# Candida albicans Secreted beta-glucosidase SUN41 (SUN41) [Q59NP5]

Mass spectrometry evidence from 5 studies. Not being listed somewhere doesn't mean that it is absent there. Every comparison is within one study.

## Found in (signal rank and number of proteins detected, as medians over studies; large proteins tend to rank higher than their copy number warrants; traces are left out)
  bone marrow-derived macrophages (Mus musculus with Candida albicans) | #3500 of 9300 (1 study)
  cultured cells | #2300 of 3600 (3 studies, 1600 to 2400)

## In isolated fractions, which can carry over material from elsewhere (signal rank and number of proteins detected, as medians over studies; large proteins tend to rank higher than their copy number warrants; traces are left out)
  biofilm, extracellular vesicles | #22 of 400 (1 study)